Pseudomonas putida PP_0129, diguanylate cyclase

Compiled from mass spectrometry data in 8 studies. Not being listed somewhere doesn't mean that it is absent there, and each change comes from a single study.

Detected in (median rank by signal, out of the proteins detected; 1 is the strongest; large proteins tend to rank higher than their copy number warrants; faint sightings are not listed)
- cultured cells — #400 of 1900 (6 studies, 210 to 1200)

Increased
- Pseudomonas putida KT2440 wild-type cells carrying plasmid pTE518 | 0.5 g/L isoprenol vs glucose | 44x (n=2)
- Pseudomonas putida KT2440 wild-type cells carrying plasmid pTE518 | 2 g/L isoprenol vs glucose | 31x (n=2)
- Pseudomonas putida KT2440 cells in early exponential growth | 30 mM NaF vs no NaF in PP_3125 deletion | 1.7x (n=3)

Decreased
- Pseudomonas putida KT2440 CRISPRi strains engineered for isoprenol production | CRISPRi PP_0368+PP_0751+PP_0812+PP_0815 vs control strain | 1.5x (n=3)
- Pseudomonas putida KT2440 CRISPRi strains engineered for isoprenol production | CRISPRi PP_0368+PP_0812+PP_0813+PP_0815 vs control strain | 1.6x (n=3)
- Pseudomonas putida KT2440 CRISPRi strains engineered for isoprenol production | CRISPRi PP_0368+PP_0812+PP_0815+PP_2136 vs control strain | 1.6x (n=3)
- Pseudomonas putida KT2440 CRISPRi strains engineered for isoprenol production | CRISPRi PP_0812+PP_0815+PP_4189 vs control strain | 1.6x (n=3)
- Pseudomonas putida KT2440 CRISPRi strains engineered for isoprenol production | CRISPRi PP_0813+PP_0814+PP_0815 vs control strain | 2.1x (n=3)